**YY2 transcription factor (YY2) in Gallus gallus**

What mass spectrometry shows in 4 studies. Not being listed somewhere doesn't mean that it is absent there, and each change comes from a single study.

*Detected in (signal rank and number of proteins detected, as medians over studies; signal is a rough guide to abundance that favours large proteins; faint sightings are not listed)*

• bursa of Fabricius (Gallus gallus with Reticuloendotheliosis virus) | rank 1300 of 5600 (1 study)
• DT40 cells | rank 2100 of 4100 (1 study)
• midbrain | rank 2700 of 5800 (1 study)

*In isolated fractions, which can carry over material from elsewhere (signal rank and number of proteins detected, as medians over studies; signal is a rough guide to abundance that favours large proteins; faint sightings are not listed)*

• DT40 cells, chromatin | rank 67 of 4200 (1 study)

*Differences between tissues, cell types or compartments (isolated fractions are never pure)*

• Gallus gallus embryo cells | migrasomes (collagen) vs cell body | 1.6-fold lower (n=3)
• Gallus gallus embryo cells | migrasomes (trypsin) vs cell body | 2.1-fold lower (n=2)